Title: Mus musculus Nupl1 MKIAA0410 protein

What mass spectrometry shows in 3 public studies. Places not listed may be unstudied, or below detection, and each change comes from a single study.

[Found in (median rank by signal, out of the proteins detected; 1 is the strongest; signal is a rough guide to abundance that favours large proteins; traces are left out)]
* Hepa 1-6 cells [rank 1200 of 4500 (1 study)]
* ML-1 cells [rank 4300 of 7000 (1 study)]
* bone marrow-derived macrophages [rank 4300 of 6100 (1 study)]